**RAB11FIP5, Rab11 family-interacting protein 5 in Sus scrofa [I3LFK8]**

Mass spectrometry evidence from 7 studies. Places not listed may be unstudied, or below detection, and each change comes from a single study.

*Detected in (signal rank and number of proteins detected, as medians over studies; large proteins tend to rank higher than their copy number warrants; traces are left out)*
• kidney [no. 980 of 3300 (1 study)]
• cerebral cortex [no. 1400 of 4600 (1 study)]
• granulosa cells [no. 1300 of 3700 (2 studies, 1000 to 1600)]
• airway leukocytes [no. 1700 of 2400 (1 study)]
• lung [no. 2800 of 4600 (1 study)]
• caudate nucleus [no. 3100 of 5100 (1 study)]
• lung [no. 4100 of 6100 (1 study)]